## TG 17:0_36:2

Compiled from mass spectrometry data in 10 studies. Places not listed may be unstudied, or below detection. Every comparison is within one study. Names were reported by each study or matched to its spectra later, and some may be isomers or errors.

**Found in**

• blood plasma (Homo sapiens): 3 studies
• blood serum (Homo sapiens): 1 study
• adipose stem cells (Homo sapiens): 1 study
• umbilical cord blood plasma (Homo sapiens): 1 study
• MCF-7 cells (Homo sapiens): 1 study
• T-47D cells (Homo sapiens): 1 study
• A549 cells (Homo sapiens): 1 study
• bone marrow-derived macrophages (Mus musculus): 1 study
• liver (Mus musculus): 1 study

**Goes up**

• bone marrow-derived macrophages from male C57BL/6J mice | acetylated LDL preload vs untreated | 7.1x (n=4)
• bone marrow-derived macrophages from male C57BL/6J mice | TLR2 ligand (48 h) vs untreated | 2x (n=4)
• bone marrow-derived macrophages from male C57BL/6J mice | TLR3 ligand (48 h) vs untreated | 13x (n=4)
• bone marrow-derived macrophages from male C57BL/6J mice | TLR4 ligand (48 h) vs untreated | 34x (n=4); this study has 6 more such comparisons
• bone marrow-derived macrophages differentiated in culture from C57BL/6J mice | TLR3 ligand (24 h) vs untreated | 2x (n=4)
• bone marrow-derived macrophages differentiated in culture from C57BL/6J mice | TLR4 ligand (24 h) vs untreated | 1.9x (n=4)
• bone marrow-derived macrophages differentiated in culture from C57BL/6J mice | TLR2 ligand (48 h) vs untreated | 2.4x (n=4)
• bone marrow-derived macrophages differentiated in culture from C57BL/6J mice | TLR3 ligand (48 h) vs untreated | 8.1x (n=4); this study has 3 more such comparisons
• bone marrow-derived macrophages from C57BL/6J mice | TLR2 ligand (48 h) vs untreated, wild type | 3.2x (n=4)
• bone marrow-derived macrophages from C57BL/6J mice | TLR3 ligand (48 h) vs untreated, wild type | 4.9x (n=3)
• bone marrow-derived macrophages from C57BL/6J mice | TLR4 ligand (48 h) vs untreated, wild type | 10x (n=4)
• bone marrow-derived macrophages from C57BL/6J mice | TLR2 ligand (48 h) vs untreated, TRIF knockout | 2.4x (n=4); this study has 2 more such comparisons
• bone marrow-derived macrophages from C57BL/6J mice | TLR2 ligand (48 h) vs untreated | 3.5x (n=4)
• bone marrow-derived macrophages from C57BL/6J mice | TLR3 ligand (48 h) vs untreated | 22x (n=4)
• bone marrow-derived macrophages from C57BL/6J mice | TLR4 ligand (48 h) vs untreated | 16x (n=4)
• bone marrow-derived macrophages from C57BL/6J mice | TLR7 ligand (48 h) vs untreated | 11x (n=4); this study has 2 more such comparisons
• bone marrow-derived macrophages from C57BL/6J mice, wild-type | interferon-gamma vs untreated | 1.8x (n=4)
• bone marrow-derived macrophages from C57BL/6J mice, wild-type | TLR3 ligand vs untreated | 5.9x (n=4)
• bone marrow-derived macrophages from C57BL/6J mice, wild-type | TLR4 ligand vs untreated | 4.3x (n=4)
• bone marrow-derived macrophages from C57BL/6J mice, wild-type | TLR4 ligand plus interferon-gamma vs untreated | 9.8x (n=4); this study has 3 more such comparisons
• liver of adult male mice | chronic 10% CCl4 vs olive oil control | 1.8x (n=6)
• human MCF-7 breast cancer cells | giredestrant plus palbociclib (7 days) vs DMSO | 2.3x (n=4)

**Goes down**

• human T-47D breast cancer cells | giredestrant plus palbociclib (7 days) vs DMSO | 2.3x (n=4)